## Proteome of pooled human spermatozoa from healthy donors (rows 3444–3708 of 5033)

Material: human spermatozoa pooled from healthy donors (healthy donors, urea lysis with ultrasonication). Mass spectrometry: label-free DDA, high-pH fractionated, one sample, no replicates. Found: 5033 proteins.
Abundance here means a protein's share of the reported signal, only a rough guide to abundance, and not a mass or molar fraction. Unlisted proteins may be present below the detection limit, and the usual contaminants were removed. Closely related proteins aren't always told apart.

{"gene name": "TTI1", "description": "TELO2-interacting protein 1 homolog", "amount (ppm)": 9.3}
{"gene name": "DPM3", "description": "Dolichol-phosphate mannosyltransferase subunit 3", "amount (ppm)": 9.2}
{"gene name": "MKRN2", "description": "E3 ubiquitin-protein ligase makorin-2", "amount (ppm)": 9.2}
{"gene name": "GARIN5B", "description": "Golgi-associated RAB2 interactor protein 5B", "amount (ppm)": 9.2}
{"gene name": "SULT1A1/SULT1A2", "description": "Sulfotransferase 1A1", "amount (ppm)": 9.2}
{"gene name": "SLC45A3", "description": "Solute carrier family 45 member 3", "amount (ppm)": 9.2}
{"gene name": "NDUFA6", "description": "NADH dehydrogenase [ubiquinone] 1 alpha subcomplex subunit 6", "amount (ppm)": 9.2}
{"gene name": "ZDHHC2", "description": "Palmitoyltransferase ZDHHC2", "amount (ppm)": 9.2}
{"gene name": "SOAT1", "description": "Sterol O-acyltransferase 1", "amount (ppm)": 9.2}
{"gene name": "TMEM191B/TMEM191C", "description": "Transmembrane protein 191B", "amount (ppm)": 9.2}
{"gene name": "AFG1L", "description": "AFG1-like ATPase", "amount (ppm)": 9.2}
{"gene name": "DOCK4", "description": "Dedicator of cytokinesis protein 4", "amount (ppm)": 9.1}
{"gene name": "RAB43", "description": "Ras-related protein Rab-43", "amount (ppm)": 9.1}
{"gene name": "TTC9C", "description": "Tetratricopeptide repeat protein 9C", "amount (ppm)": 9.1}
{"gene name": "SOWAHC", "description": "Ankyrin repeat domain-containing protein SOWAHC", "amount (ppm)": 9.1}
{"gene name": "CHMP1A", "description": "Charged multivesicular body protein 1a", "amount (ppm)": 9.1}
{"gene name": "PAAF1", "description": "Proteasomal ATPase-associated factor 1", "amount (ppm)": 9.1}
{"gene name": "DERA", "description": "Deoxyribose-phosphate aldolase", "amount (ppm)": 9.1}
{"gene name": "RPL35", "description": "Large ribosomal subunit protein uL29", "amount (ppm)": 9.1}
{"gene name": "PARS2", "description": "Probable proline--tRNA ligase, mitochondrial", "amount (ppm)": 9.1}
{"gene name": "NAAA", "description": "N-acylethanolamine-hydrolyzing acid amidase", "amount (ppm)": 9.1}
{"gene name": "VIPAS39", "description": "Spermatogenesis-defective protein 39 homolog", "amount (ppm)": 9.1}
{"gene name": "SARS2", "description": "Serine--tRNA ligase, mitochondrial", "amount (ppm)": 9}
{"gene name": "ASF1A", "description": "Histone chaperone ASF1A", "amount (ppm)": 9}
{"gene name": "FSTL4", "description": "Follistatin-related protein 4", "amount (ppm)": 9}
{"gene name": "SEC61A2", "description": "Protein transport protein Sec61 subunit alpha isoform 2", "amount (ppm)": 9}
{"gene name": "LRRC74A", "description": "Leucine-rich repeat-containing protein 74A", "amount (ppm)": 9}
{"gene name": "STX7", "description": "Syntaxin-7", "amount (ppm)": 9}
{"gene name": "RHOB", "description": "Rho-related GTP-binding protein RhoB", "amount (ppm)": 9}
{"gene name": "TANC1", "description": "Protein TANC1", "amount (ppm)": 9}
{"gene name": "ARHGEF10", "description": "Rho guanine nucleotide exchange factor 10", "amount (ppm)": 8.9}
{"gene name": "ZC3H15", "description": "Zinc finger CCCH domain-containing protein 15", "amount (ppm)": 8.9}
{"gene name": "PIGO", "description": "GPI ethanolamine phosphate transferase 3, catalytic subunit", "amount (ppm)": 8.9}
{"gene name": "SIGIRR", "description": "Single Ig IL-1-related receptor", "amount (ppm)": 8.9}
{"gene name": "KIF13A", "description": "Kinesin-like protein KIF13A", "amount (ppm)": 8.9}
{"gene name": "CYP51A1", "description": "Lanosterol 14-alpha demethylase", "amount (ppm)": 8.9}
{"gene name": "PRKG2", "description": "cGMP-dependent protein kinase 2", "amount (ppm)": 8.9}
{"gene name": "FXN", "description": "Frataxin, mitochondrial", "amount (ppm)": 8.9}
{"gene name": "ATPAF2", "description": "ATP synthase mitochondrial F1 complex assembly factor 2", "amount (ppm)": 8.9}
{"gene name": "DICER1", "description": "Endoribonuclease Dicer", "amount (ppm)": 8.9}
{"gene name": "AMPD2", "description": "AMP deaminase 2", "amount (ppm)": 8.8}
{"gene name": "LRATD2", "description": "Protein LRATD2", "amount (ppm)": 8.8}
{"gene name": "FBXW2", "description": "F-box/WD repeat-containing protein 2", "amount (ppm)": 8.8}
{"gene name": "LIFR", "description": "Leukemia inhibitory factor receptor", "amount (ppm)": 8.8}
{"gene name": "STX2", "description": "Syntaxin-2", "amount (ppm)": 8.8}
{"gene name": "RALGPS2", "description": "Ras-specific guanine nucleotide-releasing factor RalGPS2", "amount (ppm)": 8.8}
{"gene name": "SLC38A10", "description": "Solute carrier family 38 member 10", "amount (ppm)": 8.8}
{"gene name": "PFDN4", "description": "Prefoldin subunit 4", "amount (ppm)": 8.7}
{"gene name": "ARIH2", "description": "E3 ubiquitin-protein ligase ARIH2", "amount (ppm)": 8.7}
{"gene name": "SLC12A6", "description": "Solute carrier family 12 member 6", "amount (ppm)": 8.7}
{"gene name": "GRK3", "description": "G protein-coupled receptor kinase 3", "amount (ppm)": 8.7}
{"gene name": "CLPTM1L", "description": "Lipid scramblase CLPTM1L", "amount (ppm)": 8.7}
{"gene name": "SPECC1L", "description": "Cytospin-A", "amount (ppm)": 8.7}
{"gene name": "NIPAL2", "description": "NIPA-like protein 2", "amount (ppm)": 8.7}
{"gene name": "FAM3B", "description": "Protein FAM3B", "amount (ppm)": 8.7}
{"gene name": "ELOVL1", "description": "Very long chain fatty acid elongase 1", "amount (ppm)": 8.7}
{"gene name": "DNAJC5B", "description": "DnaJ homolog subfamily C member 5B", "amount (ppm)": 8.7}
{"gene name": "DVL2", "description": "Segment polarity protein dishevelled homolog DVL-2", "amount (ppm)": 8.7}
{"gene name": "ESYT2", "description": "Extended synaptotagmin-2", "amount (ppm)": 8.6}
{"gene name": "TEX38", "description": "Testis-expressed protein 38", "amount (ppm)": 8.6}
{"gene name": "CLASP1", "description": "CLIP-associating protein 1", "amount (ppm)": 8.6}
{"gene name": "CXorf38", "description": "Uncharacterized protein CXorf38", "amount (ppm)": 8.6}
{"gene name": "MORN3", "description": "MORN repeat-containing protein 3", "amount (ppm)": 8.6}
{"gene name": "RAB22A", "description": "Ras-related protein Rab-22A", "amount (ppm)": 8.6}
{"gene name": "MDH1B", "description": "Putative malate dehydrogenase 1B", "amount (ppm)": 8.6}
{"gene name": "EIF4G3", "description": "Eukaryotic translation initiation factor 4 gamma 3", "amount (ppm)": 8.6}
{"gene name": "TOR1AIP1", "description": "Torsin-1A-interacting protein 1", "amount (ppm)": 8.6}
{"gene name": "HACD2", "description": "Very-long-chain (3R)-3-hydroxyacyl-CoA dehydratase 2", "amount (ppm)": 8.6}
{"gene name": "ATP7B", "description": "Copper-transporting ATPase 2", "amount (ppm)": 8.6}
{"gene name": "RAB9A", "description": "Ras-related protein Rab-9A", "amount (ppm)": 8.6}
{"gene name": "SSNA1", "description": "Microtubule nucleation factor SSNA1", "amount (ppm)": 8.5}
{"gene name": "SPINT2", "description": "Kunitz-type protease inhibitor 2", "amount (ppm)": 8.5}
{"gene name": "ARHGAP12", "description": "Rho GTPase-activating protein 12", "amount (ppm)": 8.5}
{"gene name": "LPCAT2", "description": "Lysophosphatidylcholine acyltransferase 2", "amount (ppm)": 8.5}
{"gene name": "SCFD2", "description": "Sec1 family domain-containing protein 2", "amount (ppm)": 8.5}
{"gene name": "EMD", "description": "Emerin", "amount (ppm)": 8.5}
{"gene name": "STBD1", "description": "Starch-binding domain-containing protein 1", "amount (ppm)": 8.5}
{"gene name": "TAP2", "description": "Antigen peptide transporter 2", "amount (ppm)": 8.5}
{"gene name": "SPMIP2", "description": "Protein SPMIP2", "amount (ppm)": 8.4}
{"gene name": "RPS28", "description": "Small ribosomal subunit protein eS28", "amount (ppm)": 8.4}
{"gene name": "PLXNB2", "description": "Plexin-B2", "amount (ppm)": 8.4}
{"gene name": "HEATR5A", "description": "HEAT repeat-containing protein 5A", "amount (ppm)": 8.4}
{"gene name": "STK25", "description": "Serine/threonine-protein kinase 25", "amount (ppm)": 8.4}
{"gene name": "NT5C3B", "description": "7-methylguanosine phosphate-specific 5'-nucleotidase", "amount (ppm)": 8.4}
{"gene name": "TSC1", "description": "Hamartin", "amount (ppm)": 8.3}
{"gene name": "TMEM9", "description": "Proton-transporting V-type ATPase complex assembly regulator TMEM9", "amount (ppm)": 8.3}
{"gene name": "COX20", "description": "Cytochrome c oxidase assembly protein COX20, mitochondrial", "amount (ppm)": 8.3}
{"gene name": "OAF", "description": "Out at first protein homolog", "amount (ppm)": 8.3}
{"gene name": "MACROH2A1", "description": "Core histone macro-H2A.1", "amount (ppm)": 8.3}
{"gene name": "DUSP21", "description": "Dual specificity protein phosphatase 21", "amount (ppm)": 8.3}
{"gene name": "JAK1", "description": "Tyrosine-protein kinase JAK1", "amount (ppm)": 8.3}
{"gene name": "LSR", "description": "Lipolysis-stimulated lipoprotein receptor", "amount (ppm)": 8.3}
{"gene name": "NONO", "description": "Non-POU domain-containing octamer-binding protein", "amount (ppm)": 8.3}
{"gene name": "CORO1C", "description": "Coronin-1C", "amount (ppm)": 8.3}
{"gene name": "NUDT18", "description": "8-oxo-dGDP phosphatase NUDT18", "amount (ppm)": 8.3}
{"gene name": "MOB1A/MOB1B", "description": "MOB kinase activator 1A", "amount (ppm)": 8.3}
{"gene name": "AIG1", "description": "Androgen-induced gene 1 protein", "amount (ppm)": 8.3}
{"gene name": "ANAPC5", "description": "Anaphase-promoting complex subunit 5", "amount (ppm)": 8.2}
{"gene name": "MARCKSL1", "description": "MARCKS-related protein", "amount (ppm)": 8.2}
{"gene name": "NBR1", "description": "Next to BRCA1 gene 1 protein", "amount (ppm)": 8.2}
{"gene name": "TUBGCP4", "description": "Gamma-tubulin complex component 4", "amount (ppm)": 8.2}
{"gene name": "ARMH3", "description": "Armadillo-like helical domain-containing protein 3", "amount (ppm)": 8.2}
{"gene name": "ENTPD2", "description": "Ectonucleoside triphosphate diphosphohydrolase 2", "amount (ppm)": 8.2}
{"gene name": "TUBB6", "description": "Tubulin beta-6 chain", "amount (ppm)": 8.2}
{"gene name": "MYL6B", "description": "Myosin light chain 6B", "amount (ppm)": 8.2}
{"gene name": "STAM", "description": "Signal transducing adapter molecule 1", "amount (ppm)": 8.2}
{"gene name": "SMOC2", "description": "SPARC-related modular calcium-binding protein 2", "amount (ppm)": 8.2}
{"gene name": "PRSS58", "description": "Serine protease 58", "amount (ppm)": 8.2}
{"gene name": "MAP3K20", "description": "Mitogen-activated protein kinase kinase kinase 20", "amount (ppm)": 8.2}
{"gene name": "ANK3", "description": "Ankyrin-3", "amount (ppm)": 8.2}
{"gene name": "NAGA", "description": "Alpha-N-acetylgalactosaminidase", "amount (ppm)": 8.2}
{"gene name": "TRIM5", "description": "Tripartite motif-containing protein 5", "amount (ppm)": 8.1}
{"gene name": "IMMP1L", "description": "Mitochondrial inner membrane protease subunit 1", "amount (ppm)": 8.1}
{"gene name": "ALG11", "description": "GDP-Man:Man(3)GlcNAc(2)-PP-Dol alpha-1,2-mannosyltransferase", "amount (ppm)": 8.1}
{"gene name": "XIAP", "description": "E3 ubiquitin-protein ligase XIAP", "amount (ppm)": 8.1}
{"gene name": "RPL21", "description": "Large ribosomal subunit protein eL21", "amount (ppm)": 8.1}
{"gene name": "RUFY3", "description": "Protein RUFY3", "amount (ppm)": 8.1}
{"gene name": "RNF170", "description": "E3 ubiquitin-protein ligase RNF170", "amount (ppm)": 8.1}
{"gene name": "RWDD4", "description": "RWD domain-containing protein 4", "amount (ppm)": 8.1}
{"gene name": "IQCK", "description": "IQ domain-containing protein K", "amount (ppm)": 8.1}
{"gene name": "BCL10", "description": "B-cell lymphoma/leukemia 10", "amount (ppm)": 8}
{"gene name": "CYLD", "description": "Ubiquitin carboxyl-terminal hydrolase CYLD", "amount (ppm)": 8}
{"gene name": "CCDC146", "description": "Coiled-coil domain-containing protein 146", "amount (ppm)": 8}
{"gene name": "ARL6IP5", "description": "PRA1 family protein 3", "amount (ppm)": 8}
{"gene name": "NDUFS6", "description": "NADH dehydrogenase [ubiquinone] iron-sulfur protein 6, mitochondrial", "amount (ppm)": 8}
{"gene name": "TAP1", "description": "Antigen peptide transporter 1", "amount (ppm)": 8}
{"gene name": "OPTN", "description": "Optineurin", "amount (ppm)": 8}
{"gene name": "NEU3", "description": "Sialidase-3", "amount (ppm)": 8}
{"gene name": "LGALS8", "description": "Galectin-8", "amount (ppm)": 8}
{"gene name": "BCL2L2", "description": "Bcl-2-like protein 2", "amount (ppm)": 8}
{"gene name": "SLC35F6", "description": "Solute carrier family 35 member F6", "amount (ppm)": 8}
{"gene name": "GPAA1", "description": "GPI-anchor transamidase component GPAA1", "amount (ppm)": 8}
{"gene name": "GDAP1", "description": "Ganglioside-induced differentiation-associated protein 1", "amount (ppm)": 8}
{"gene name": "AFMID", "description": "Kynurenine formamidase", "amount (ppm)": 8}
{"gene name": "PGS1", "description": "CDP-diacylglycerol--glycerol-3-phosphate 3-phosphatidyltransferase, mitochondrial", "amount (ppm)": 7.9}
{"gene name": "HSDL1", "description": "Inactive hydroxysteroid dehydrogenase-like protein 1", "amount (ppm)": 7.9}
{"gene name": "CNEP1R1", "description": "Nuclear envelope phosphatase-regulatory subunit 1", "amount (ppm)": 7.9}
{"gene name": "CWH43", "description": "PGAP2-interacting protein", "amount (ppm)": 7.9}
{"gene name": "NECAP1", "description": "Adaptin ear-binding coat-associated protein 1", "amount (ppm)": 7.9}
{"gene name": "APCDD1", "description": "Protein APCDD1", "amount (ppm)": 7.9}
{"gene name": "CAMLG", "description": "Guided entry of tail-anchored proteins factor CAMLG", "amount (ppm)": 7.9}
{"gene name": "CAMKK2", "description": "Calcium/calmodulin-dependent protein kinase kinase 2", "amount (ppm)": 7.9}
{"gene name": "SFXN3", "description": "Sideroflexin-3", "amount (ppm)": 7.9}
{"gene name": "SMCR8", "description": "Guanine nucleotide exchange protein SMCR8", "amount (ppm)": 7.9}
{"gene name": "VAMP2", "description": "Vesicle-associated membrane protein 2", "amount (ppm)": 7.9}
{"gene name": "WDTC1", "description": "WD and tetratricopeptide repeats protein 1", "amount (ppm)": 7.9}
{"gene name": "BBS1", "description": "BBSome complex member BBS1", "amount (ppm)": 7.9}
{"gene name": "CIMIP4", "description": "Ciliary microtubule inner protein 4", "amount (ppm)": 7.9}
{"gene name": "RAB39B", "description": "Ras-related protein Rab-39B", "amount (ppm)": 7.9}
{"gene name": "PHOSPHO1", "description": "Phosphoethanolamine/phosphocholine phosphatase", "amount (ppm)": 7.8}
{"gene name": "PTK2", "description": "Focal adhesion kinase 1", "amount (ppm)": 7.8}
{"gene name": "TAOK1", "description": "Serine/threonine-protein kinase TAO1", "amount (ppm)": 7.8}
{"gene name": "RPAP3", "description": "RNA polymerase II-associated protein 3", "amount (ppm)": 7.8}
{"gene name": "SEC23A", "description": "Protein transport protein Sec23A", "amount (ppm)": 7.8}
{"gene name": "PITPNM1", "description": "Membrane-associated phosphatidylinositol transfer protein 1", "amount (ppm)": 7.8}
{"gene name": "WDR54", "description": "WD repeat-containing protein 54", "amount (ppm)": 7.8}
{"gene name": "POLQ", "description": "DNA polymerase theta", "amount (ppm)": 7.8}
{"gene name": "SPATA24", "description": "Spermatogenesis-associated protein 24", "amount (ppm)": 7.8}
{"gene name": "PHYKPL", "description": "5-phosphohydroxy-L-lysine phospho-lyase", "amount (ppm)": 7.8}
{"gene name": "REL", "description": "Proto-oncogene c-Rel", "amount (ppm)": 7.8}
{"gene name": "PDE6D", "description": "Retinal rod rhodopsin-sensitive cGMP 3',5'-cyclic phosphodiesterase subunit delta", "amount (ppm)": 7.8}
{"gene name": "FBXO4", "description": "F-box only protein 4", "amount (ppm)": 7.8}
{"gene name": "CCNY", "description": "Cyclin-Y", "amount (ppm)": 7.8}
{"gene name": "FAM78A", "description": "Protein FAM78A", "amount (ppm)": 7.7}
{"gene name": "NUDT3", "description": "Diphosphoinositol polyphosphate phosphohydrolase 1", "amount (ppm)": 7.7}
{"gene name": "RPS15", "description": "Small ribosomal subunit protein uS19", "amount (ppm)": 7.7}
{"gene name": "AP4E1", "description": "AP-4 complex subunit epsilon-1", "amount (ppm)": 7.7}
{"gene name": "GRB2", "description": "Growth factor receptor-bound protein 2", "amount (ppm)": 7.7}
{"gene name": "SMG6", "description": "Telomerase-binding protein EST1A", "amount (ppm)": 7.7}
{"gene name": "TRAM1", "description": "Translocating chain-associated membrane protein 1", "amount (ppm)": 7.6}
{"gene name": "NAXE", "description": "NAD(P)H-hydrate epimerase", "amount (ppm)": 7.6}
{"gene name": "RPL36", "description": "Large ribosomal subunit protein eL36", "amount (ppm)": 7.6}
{"gene name": "TRIM56", "description": "E3 ubiquitin-protein ligase TRIM56", "amount (ppm)": 7.6}
{"gene name": "UCK1", "description": "Uridine-cytidine kinase 1", "amount (ppm)": 7.6}
{"gene name": "LPAR3", "description": "Lysophosphatidic acid receptor 3", "amount (ppm)": 7.6}
{"gene name": "CYRIB", "description": "CYFIP-related Rac1 interactor B", "amount (ppm)": 7.6}
{"gene name": "TBL1XR1", "description": "F-box-like/WD repeat-containing protein TBL1XR1", "amount (ppm)": 7.6}
{"gene name": "SAMD4B", "description": "Protein Smaug homolog 2", "amount (ppm)": 7.6}
{"gene name": "SRSF6", "description": "Serine/arginine-rich splicing factor 6", "amount (ppm)": 7.6}
{"gene name": "DCAF1", "description": "DDB1- and CUL4-associated factor 1", "amount (ppm)": 7.6}
{"gene name": "RAB32", "description": "Ras-related protein Rab-32", "amount (ppm)": 7.5}
{"gene name": "Mgu", "description": "Uroporphyrinogen-III synthase", "amount (ppm)": 7.5}
{"gene name": "ARMH1", "description": "Armadillo-like helical domain containing protein 1", "amount (ppm)": 7.5}
{"gene name": "RNASE13", "description": "Probable inactive ribonuclease-like protein 13", "amount (ppm)": 7.5}
{"gene name": "KIAA0930", "description": "Uncharacterized protein KIAA0930", "amount (ppm)": 7.5}
{"gene name": "AK3", "description": "GTP:AMP phosphotransferase AK3, mitochondrial", "amount (ppm)": 7.5}
{"gene name": "FGD4", "description": "FYVE, RhoGEF and PH domain-containing protein 4", "amount (ppm)": 7.5}
{"gene name": "LMAN2L", "description": "VIP36-like protein", "amount (ppm)": 7.5}
{"gene name": "GGA1", "description": "ADP-ribosylation factor-binding protein GGA1", "amount (ppm)": 7.5}
{"gene name": "IDNK", "description": "Probable gluconokinase", "amount (ppm)": 7.5}
{"gene name": "NLRP2", "description": "NACHT, LRR and PYD domains-containing protein 2", "amount (ppm)": 7.5}
{"gene name": "EPS8L1", "description": "Epidermal growth factor receptor kinase substrate 8-like protein 1", "amount (ppm)": 7.5}
{"gene name": "MEAK7", "description": "MTOR-associated protein MEAK7", "amount (ppm)": 7.5}
{"gene name": "STK31", "description": "Serine/threonine-protein kinase 31", "amount (ppm)": 7.5}
{"gene name": "S100P", "description": "Protein S100-P", "amount (ppm)": 7.5}
{"gene name": "CDC42BPG", "description": "Serine/threonine-protein kinase MRCK gamma", "amount (ppm)": 7.5}
{"gene name": "PTPN3", "description": "Tyrosine-protein phosphatase non-receptor type 3", "amount (ppm)": 7.5}
{"gene name": "SUN2", "description": "SUN domain-containing protein 2", "amount (ppm)": 7.5}
{"gene name": "LRPAP1", "description": "Alpha-2-macroglobulin receptor-associated protein", "amount (ppm)": 7.4}
{"gene name": "TBC1D10B", "description": "TBC1 domain family member 10B", "amount (ppm)": 7.4}
{"gene name": "EIF2D", "description": "Eukaryotic translation initiation factor 2D", "amount (ppm)": 7.4}
{"gene name": "CATIP", "description": "Ciliogenesis-associated TTC17-interacting protein", "amount (ppm)": 7.4}
{"gene name": "RBP1", "description": "Retinol-binding protein 1", "amount (ppm)": 7.4}
{"gene name": "USP11", "description": "Ubiquitin carboxyl-terminal hydrolase 11", "amount (ppm)": 7.4}
{"gene name": "SMAD1", "description": "Mothers against decapentaplegic homolog 1", "amount (ppm)": 7.4}
{"gene name": "TTC13", "description": "Tetratricopeptide repeat protein 13", "amount (ppm)": 7.4}
{"gene name": "TOMM70", "description": "Mitochondrial import receptor subunit TOM70", "amount (ppm)": 7.4}
{"gene name": "FIG4", "description": "Polyphosphoinositide phosphatase", "amount (ppm)": 7.4}
{"gene name": "TMEM165", "description": "Putative divalent cation/proton antiporter TMEM165", "amount (ppm)": 7.4}
{"gene name": "MRPL46", "description": "Large ribosomal subunit protein mL46", "amount (ppm)": 7.4}
{"gene name": "ZYG11B", "description": "Protein zyg-11 homolog B", "amount (ppm)": 7.4}
{"gene name": "DYNC2LI1", "description": "Cytoplasmic dynein 2 light intermediate chain 1", "amount (ppm)": 7.4}
{"gene name": "CRNN", "description": "Cornulin", "amount (ppm)": 7.4}
{"gene name": "PRPF8", "description": "Pre-mRNA-processing-splicing factor 8", "amount (ppm)": 7.4}
{"gene name": "PGM2L1", "description": "Glucose 1,6-bisphosphate synthase", "amount (ppm)": 7.4}
{"gene name": "SEC24A", "description": "Protein transport protein Sec24A", "amount (ppm)": 7.3}
{"gene name": "ANAPC2", "description": "Anaphase-promoting complex subunit 2", "amount (ppm)": 7.3}
{"gene name": "SH3GL3", "description": "Endophilin-A3", "amount (ppm)": 7.3}
{"gene name": "RRAGA/RRAGB", "description": "Ras-related GTP-binding protein A", "amount (ppm)": 7.3}
{"gene name": "RPS21", "description": "Small ribosomal subunit protein eS21", "amount (ppm)": 7.3}
{"gene name": "OSBP2", "description": "Oxysterol-binding protein 2", "amount (ppm)": 7.3}
{"gene name": "NKIRAS2", "description": "NF-kappa-B inhibitor-interacting Ras-like protein 2", "amount (ppm)": 7.3}
{"gene name": "DHRS4/DHRS4L1", "description": "Dehydrogenase/reductase SDR family member 4", "amount (ppm)": 7.3}
{"gene name": "ACBD5", "description": "Acyl-CoA-binding domain-containing protein 5", "amount (ppm)": 7.3}
{"gene name": "NLN", "description": "Neurolysin, mitochondrial", "amount (ppm)": 7.3}
{"gene name": "LIN7A", "description": "Protein lin-7 homolog A", "amount (ppm)": 7.3}
{"gene name": "NFU1", "description": "NFU1 iron-sulfur cluster scaffold homolog, mitochondrial", "amount (ppm)": 7.3}
{"gene name": "SH3YL1", "description": "SH3 domain-containing YSC84-like protein 1", "amount (ppm)": 7.2}
{"gene name": "MAGOH/MAGOHB", "description": "Protein mago nashi homolog", "amount (ppm)": 7.2}
{"gene name": "WDR45B", "description": "WD repeat domain phosphoinositide-interacting protein 3", "amount (ppm)": 7.2}
{"gene name": "RNF7", "description": "RING-box protein 2", "amount (ppm)": 7.2}
{"gene name": "LIMD1", "description": "LIM domain-containing protein 1", "amount (ppm)": 7.2}
{"gene name": "CCDC43", "description": "Coiled-coil domain-containing protein 43", "amount (ppm)": 7.2}
{"gene name": "PMM1", "description": "Phosphomannomutase 1", "amount (ppm)": 7.2}
{"gene name": "PRTN3", "description": "Myeloblastin", "amount (ppm)": 7.2}
{"gene name": "HEMK2", "description": "Methyltransferase HEMK2", "amount (ppm)": 7.2}
{"gene name": "BPGM", "description": "Bisphosphoglycerate mutase", "amount (ppm)": 7.2}
{"gene name": "CBR4", "description": "3-oxoacyl-[acyl-carrier-protein] reductase", "amount (ppm)": 7.2}
{"gene name": "STYXL1", "description": "Serine/threonine/tyrosine-interacting-like protein 1", "amount (ppm)": 7.2}
{"gene name": "DCTN5", "description": "Dynactin subunit 5", "amount (ppm)": 7.2}
{"gene name": "KLHL25", "description": "Kelch-like protein 25", "amount (ppm)": 7.2}
{"gene name": "MTRR", "description": "Methionine synthase reductase", "amount (ppm)": 7.2}
{"gene name": "SNF8", "description": "Vacuolar-sorting protein SNF8", "amount (ppm)": 7.2}
{"gene name": "PCNA", "description": "Proliferating cell nuclear antigen", "amount (ppm)": 7.2}
{"gene name": "USE1", "description": "Vesicle transport protein USE1", "amount (ppm)": 7.2}
{"gene name": "PON1", "description": "Serum paraoxonase/arylesterase 1", "amount (ppm)": 7.2}
{"gene name": "UBE2G2", "description": "Ubiquitin-conjugating enzyme E2 G2", "amount (ppm)": 7.2}
{"gene name": "NTAN1", "description": "Protein N-terminal asparagine amidohydrolase", "amount (ppm)": 7.2}
{"gene name": "CATSPERE", "description": "Cation channel sperm-associated auxiliary subunit epsilon", "amount (ppm)": 7.1}
{"gene name": "RAP2C/RAP2B/RAP2A", "description": "Ras-related protein Rap-2c", "amount (ppm)": 7.1}
{"gene name": "STK11", "description": "Serine/threonine-protein kinase STK11", "amount (ppm)": 7.1}
{"gene name": "IBTK", "description": "Inhibitor of Bruton tyrosine kinase", "amount (ppm)": 7.1}
{"gene name": "NAA35", "description": "N-alpha-acetyltransferase 35, NatC auxiliary subunit", "amount (ppm)": 7.1}
{"gene name": "TLR2", "description": "Toll-like receptor 2", "amount (ppm)": 7.1}
{"gene name": "SLC7A4", "description": "Cationic amino acid transporter 4", "amount (ppm)": 7.1}
{"gene name": "SLC17A5", "description": "Sialin", "amount (ppm)": 7.1}
{"gene name": "BTD", "description": "Biotinidase", "amount (ppm)": 7.1}
{"gene name": "SGTB", "description": "Small glutamine-rich tetratricopeptide repeat-containing protein beta", "amount (ppm)": 7.1}
{"gene name": "RPL27", "description": "Large ribosomal subunit protein eL27", "amount (ppm)": 7.1}
{"gene name": "SLC66A2", "description": "Solute carrier family 66 member 2", "amount (ppm)": 7.1}
{"gene name": "CNOT7", "description": "CCR4-NOT transcription complex subunit 7", "amount (ppm)": 7}
{"gene name": "ARAP1", "description": "Arf-GAP with Rho-GAP domain, ANK repeat and PH domain-containing protein 1", "amount (ppm)": 7}
{"gene name": "LSM12", "description": "Protein LSM12", "amount (ppm)": 7}
{"gene name": "NDUFA5", "description": "NADH dehydrogenase [ubiquinone] 1 alpha subcomplex subunit 5", "amount (ppm)": 7}
{"gene name": "GPT2", "description": "Alanine aminotransferase 2", "amount (ppm)": 7}